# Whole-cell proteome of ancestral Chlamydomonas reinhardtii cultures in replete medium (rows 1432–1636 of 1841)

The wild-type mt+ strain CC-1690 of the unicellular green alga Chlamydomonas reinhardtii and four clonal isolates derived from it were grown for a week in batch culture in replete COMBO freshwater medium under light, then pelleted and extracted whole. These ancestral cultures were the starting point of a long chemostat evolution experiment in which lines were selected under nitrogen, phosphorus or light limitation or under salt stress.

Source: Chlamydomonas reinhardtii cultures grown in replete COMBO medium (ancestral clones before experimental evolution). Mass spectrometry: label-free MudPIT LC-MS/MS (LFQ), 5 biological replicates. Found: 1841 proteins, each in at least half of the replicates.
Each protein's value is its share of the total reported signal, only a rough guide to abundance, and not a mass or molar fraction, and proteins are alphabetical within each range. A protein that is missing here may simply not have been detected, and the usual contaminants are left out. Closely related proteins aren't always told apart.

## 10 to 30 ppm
CHLREDRAFT_24358 (Tektin); CHLRE_01g002050v5 (Acid phosphatase); CHLRE_01g002350v5 (NEDD8-activating enzyme E1 regulatory subunit); CHLRE_01g007600v5 (Chalcone-flavonone isomerase family protein); CHLRE_01g007774v5 (RING-type domain-containing protein); CHLRE_01g007850v5 (Uncharacterized protein); CHLRE_01g016528v5 (Probable bifunctional methylthioribulose-1-phosphate dehydratase/enolase-phosphatase E1); CHLRE_01g030050v5 (Uncharacterized protein); CHLRE_01g036850v5 (Proline dehydrogenase); CHLRE_01g038650v5 (RRM domain-containing protein); CHLRE_01g051000v5 (Methyltransferase domain-containing protein); CHLRE_01g052000v5 (CobW C-terminal domain-containing protein); CHLRE_01g053288v5 (RNA 3'-terminal-phosphate cyclase (ATP)); CHLRE_01g055420v5 (Serine/threonine-protein phosphatase 2A 55 kDa regulatory subunit B); CHLRE_01g056331v5 (DJ-1/PfpI domain-containing protein); CHLRE_01g069472v5 (cysteine--tRNA ligase); CHLRE_02g073700v5 (Uroporphyrinogen decarboxylase); CHLRE_02g073850v5 (Uncharacterized protein); CHLRE_02g074150v5 (histidine kinase).
CHLRE_02g074650v5 (ACB domain-containing protein); CHLRE_02g084650v5 (Importin N-terminal domain-containing protein); CHLRE_02g091700v5 (RIB72 protein); CHLRE_02g094100v5 (Thioredoxin domain-containing protein); CHLRE_02g097650v5 (Uncharacterized protein); CHLRE_02g100050v5 (Prolyl 4-hydroxylase alpha subunit domain-containing protein); CHLRE_02g101950v5 (RRM domain-containing protein); CHLRE_02g113700v5 (UVR domain-containing protein); CHLRE_02g117050v5 (Protein kinase domain-containing protein); CHLRE_02g141100v5 (Uncharacterized protein); CHLRE_02g142352v5 (Aminoacyl-transfer RNA synthetases class-II family profile domain-containing protein); CHLRE_03g145547v5 (NADH-cytochrome b5 reductase); CHLRE_03g145647v5 (Uncharacterized protein); CHLRE_03g145727v5 (tyrosine--tRNA ligase); CHLRE_03g155001v5 (isoamylase); CHLRE_03g160500v5 (Lysine--tRNA ligase); CHLRE_03g162550v5 (Nucleoside phosphorylase domain-containing protein); CHLRE_03g165000v5 (Translation factor GUF1 homolog, chloroplastic); CHLRE_03g168450v5 (CCT-theta).
CHLRE_03g180850v5 (Protein transport protein SEC23); CHLRE_03g181300v5 (3-phosphoshikimate 1-carboxyvinyltransferase); CHLRE_03g182950v5 (RNA helicase); CHLRE_03g206750v5 (Uncharacterized protein); CHLRE_04g214501v5 (polyribonucleotide nucleotidyltransferase); CHLRE_04g214503v5 (40S ribosomal protein S12); CHLRE_04g215150v5 (Starch synthase, chloroplastic/amyloplastic); CHLRE_04g216950v5 (beta-ketoacyl-[acyl-carrier-protein] synthase III); CHLRE_04g220350v5 (V-type proton ATPase subunit a); CHLRE_05g240650v5 (DnaJ-like protein); CHLRE_05g241650v5 (acylaminoacyl-peptidase); CHLRE_05g243650v5 (Uncharacterized protein); CHLRE_05g244050v5 (Uncharacterized protein); CHLRE_05g244800v5 (NADH:ubiquinone oxidoreductase intermediate-associated protein 30 domain-containing protein); CHLRE_06g250300v5 (Cytoplasmic dynein 2 heavy chain 1); CHLRE_06g250950v5 (Uncharacterized protein); CHLRE_06g252850v5 (Uncharacterized protein); CHLRE_06g259150v5 (Elongation factor Tu); CHLRE_06g262050v5 (Aldose 1-epimerase).
CHLRE_06g267100v5 (Signal recognition particle subunit SRP68); CHLRE_06g268750v5 (Malic enzyme); CHLRE_06g271050v5 (Inosine/uridine-preferring nucleoside hydrolase domain-containing protein); CHLRE_06g273413v5 (SAM-dependent MTase RsmB/NOP-type domain-containing protein); CHLRE_06g275650v5 (Uncharacterized protein); CHLRE_06g277100v5 (Saccharopine dehydrogenase NADP binding domain-containing protein); CHLRE_06g278188v5 (NADH dehydrogenase [ubiquinone] 1 beta subcomplex subunit 7); CHLRE_06g278211v5 (Uncharacterized protein); CHLRE_06g280650v5 (Uncharacterized protein); CHLRE_06g281050v5 (Uncharacterized protein); CHLRE_06g282900v5 (Uncharacterized protein); CHLRE_06g286250v5 (Mitochondrial carrier protein); CHLRE_06g286300v5 (Methyltransferase type 11 domain-containing protein); CHLRE_06g290000v5 (Cupin type-2 domain-containing protein); CHLRE_06g292550v5 (Serine/threonine-protein phosphatase); CHLRE_06g304100v5 (C-CAP/cofactor C-like domain-containing protein); CHLRE_06g304300v5 (Proteasome endopeptidase complex); CHLRE_06g306850v5 (RNA helicase); CHLRE_06g307750v5 (Uncharacterized protein).
CHLRE_06g308850v5 (Uncharacterized protein); CHLRE_07g315100v5 (Thioredoxin domain-containing protein); CHLRE_07g321800v5 (Uncharacterized protein); CHLRE_07g325450v5 (Steroid 5-alpha reductase C-terminal domain-containing protein); CHLRE_07g325748v5 (5-oxoprolinase); CHLRE_07g342250v5 (Prefoldin subunit 2); CHLRE_07g346800v5 (FAD-dependent oxidoreductase domain-containing protein 1); CHLRE_07g347100v5 (glucose-6-phosphate 1-epimerase); CHLRE_07g353450v5 (Acetyl-coenzyme A synthetase); CHLRE_08g358552v5 (Uncharacterized protein); CHLRE_08g378150v5 (Glucose-6-phosphate 1-dehydrogenase); CHLRE_08g382850v5 (Complex 1 LYR protein domain-containing protein); CHLRE_08g384000v5 (Cytochrome P450); CHLRE_09g386736v5 (Cilia- and flagella-associated protein 44); CHLRE_09g389912v5 (Phospholipase A-2-activating protein); CHLRE_09g390604v5 (Uncharacterized protein); CHLRE_09g390615v5 (Fungal lipase-type domain-containing protein); CHLRE_09g392430v5 (Uncharacterized protein); CHLRE_09g394510v5 (CBM20 domain-containing protein).
CHLRE_09g395250v5 (Cilia- and flagella-associated protein 36); CHLRE_09g395800v5 (Uncharacterized protein); CHLRE_09g397512v5 (Nucleotide exchange factor Fes1 domain-containing protein); CHLRE_09g399250v5 (SnoaL-like domain-containing protein); CHLRE_09g401145v5 (Endonuclease/exonuclease/phosphatase domain-containing protein); CHLRE_09g404201v5 (Pherophorin domain-containing protein); CHLRE_10g423500v5 (heme oxygenase (biliverdin-producing)); CHLRE_10g429150v5 (anthranilate phosphoribosyltransferase); CHLRE_10g430400v5 (Ribosomal protein L37); CHLRE_10g431800v5 (Arylsulfatase); CHLRE_10g437450v5 (Heterogeneous nuclear ribonucleoprotein Q acidic domain-containing protein); CHLRE_10g439000v5 (ABC transporter domain-containing protein); CHLRE_10g441200v5 (HTH La-type RNA-binding domain-containing protein); CHLRE_10g442700v5 (RuvB-like helicase); CHLRE_10g458900v5 (SRCR domain-containing protein); CHLRE_10g462950v5 (Uncharacterized protein); CHLRE_10g466850v5 (peptidylprolyl isomerase); CHLRE_11g467612v5 (Arsenite methyltransferase); CHLRE_11g467699v5 (SM/Sec1-family protein).
CHLRE_11g467705v5 (V-type proton ATPase subunit a); CHLRE_11g475050v5 (Uncharacterized protein); CHLRE_11g478240v5 (COP9 signalosome complex subunit 4); CHLRE_12g492350v5 (Uncharacterized protein); CHLRE_12g493150v5 (Vitamin K epoxide reductase domain-containing protein); CHLRE_12g495250v5 (Uncharacterized protein); CHLRE_12g502200v5 (Translation initiation factor eIF2B subunit epsilon); CHLRE_12g502750v5 (Prefoldin subunit 6); CHLRE_12g507150v5 (Uncharacterized protein); CHLRE_12g508000v5 (Protein TIC 40, chloroplastic); CHLRE_12g508900v5 (Mitogen-activated protein kinase); CHLRE_12g513500v5 (Uncharacterized protein); CHLRE_12g515650v5 (Eukaryotic translation initiation factor 3 subunit K); CHLRE_12g518900v5 (NADP-dependent oxidoreductase domain-containing protein); CHLRE_12g519900v5 (Mur ligase central domain-containing protein); CHLRE_12g522450v5 (Uncharacterized protein); CHLRE_12g523300v5 (Dolichyl-diphosphooligosaccharide--protein glycosyltransferase subunit 1); CHLRE_12g529950v5 (MI domain-containing protein); CHLRE_12g534400v5 (Cupin domain-containing protein).
CHLRE_12g545101v5 (xanthine dehydrogenase); CHLRE_12g547300v5 (ABC transporter domain-containing protein); CHLRE_12g547800v5 (3-beta hydroxysteroid dehydrogenase/isomerase domain-containing protein); CHLRE_12g549350v5 (Uncharacterized protein); CHLRE_12g549750v5 (non-specific serine/threonine protein kinase); CHLRE_12g556250v5 (Uncharacterized protein); CHLRE_12g558100v5 (Protein arginine N-methyltransferase domain-containing protein); CHLRE_12g558450v5 (spermidine synthase); CHLRE_12g558550v5 (AB hydrolase-1 domain-containing protein); CHLRE_12g558650v5 (Translation initiation factor eIF2B subunit delta); CHLRE_13g564050v5 (PsbP C-terminal domain-containing protein); CHLRE_13g567600v5 (Uncharacterized protein); CHLRE_13g568850v5 (Iron-sulfur cluster assembly protein); CHLRE_13g576650v5 (Phosphoribosyl-AMP cyclohydrolase domain-containing protein); CHLRE_13g578150v5 (4-hydroxy-4-methyl-2-oxoglutarate aldolase); CHLRE_13g578451v5 (leucine--tRNA ligase); CHLRE_13g582350v5 (Ubiquitin-like modifier-activating enzyme 5); CHLRE_13g582800v5 (ATP-grasp domain-containing protein); CHLRE_13g585100v5 (VHS domain-containing protein).
CHLRE_13g592050v5 (allantoinase); CHLRE_13g603225v5 (AAA+ ATPase domain-containing protein); CHLRE_13g606050v5 (Tyrosine--tRNA ligase); CHLRE_13g607600v5 (FAD synthase); CHLRE_14g623000v5 (Uncharacterized protein); CHLRE_14g625400v5 (AAA+ ATPase domain-containing protein); CHLRE_14g626200v5 (procollagen-proline 4-dioxygenase); CHLRE_14g628702v5 (Proteasome activator Blm10 mid region domain-containing protein); CHLRE_14g629050v5 (Uncharacterized protein); CHLRE_14g630400v5 (NADP-dependent oxidoreductase domain-containing protein); CHLRE_15g636750v5 (Glutathione S-transferase); CHLRE_16g653700v5 (PH domain-containing protein); CHLRE_16g654300v5 (Nucleoside diphosphate kinase 6); CHLRE_16g654500v5 (Eukaryotic translation initiation factor 3 subunit F); CHLRE_16g657800v5 (Carotenoid oxygenase); CHLRE_16g658650v5 (Myosin heavy chain); CHLRE_16g662550v5 (Ubiquitin-like domain-containing protein); CHLRE_16g664700v5 (SURF1-like protein); CHLRE_16g670973v5 (Uncharacterized protein).
CHLRE_16g676550v5 (Uncharacterized protein); CHLRE_16g679600v5 (U2A'/phosphoprotein 32 family A C-terminal domain-containing protein); CHLRE_16g682900v5 (ATP-dependent Clp protease proteolytic subunit); CHLRE_16g684150v5 (DUF7880 domain-containing protein); CHLRE_16g684750v5 (NADP-dependent oxidoreductase domain-containing protein); CHLRE_16g685573v5 (Uncharacterized protein); CHLRE_16g688302v5 (Uncharacterized protein); CHLRE_16g690767v5 (FAD dependent oxidoreductase domain-containing protein); CHLRE_16g692751v5 (Uncharacterized protein); CHLRE_17g708750v5 (Uncharacterized protein); CHLRE_17g712600v5 (Protein kinase domain-containing protein); CHLRE_17g721700v5 (Uncharacterized protein); CHLRE_17g722650v5 (Uncharacterized protein); CHLRE_17g724200v5 (Lupus La protein); CHLRE_17g725750v5 (TROVE domain-containing protein); CHLRE_17g742300v5 (glutathione transferase); CHLRE_17g744147v5 (Uncharacterized protein); CHLRE_17g745697v5 (Protein ENHANCED DISEASE RESISTANCE 2 C-terminal domain-containing protein); CHLRE_26g756797v5 (Proteasome subunit beta).
Cre02.g082550.t1.2; Cre03.g176833.t1.1; Cre03.g199800.t1.1; Cre06.g252000.t1.2; Cre06.g252550.t1.1; Cre09.g389089.t1.2; Cre09.g390050.t1.2; Cre09.g395950.t1.2; Cre12.g539000.t1.2; Cre13.g585301.t1.1; Cre14.g615400.t1.2; Cre17.g702500.t1.2; psbE (Cytochrome b559 subunit alpha); rpl20 (Large ribosomal subunit protein bL20c); YPTC6 (Ras-related protein YPTC6).